Salmo salar Collagen alpha-3(VI) chain-like isoform X1 (LOC106581666)

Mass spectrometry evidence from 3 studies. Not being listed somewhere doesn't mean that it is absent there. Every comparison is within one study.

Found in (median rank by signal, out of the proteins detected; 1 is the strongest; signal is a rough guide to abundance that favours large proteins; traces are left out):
- foodcrust  #74 of 190 (1 study)
- telencephalon  #940 of 9700 (1 study)
- blood serum  #310 of 440 (1 study)
- medulla oblongata  #2000 of 9100 (1 study)
- optic tectum  #2100 of 9400 (1 study)
- cerebellum  #2900 of 9300 (1 study)
- pituitary gland  #6500 of 9400 (1 study)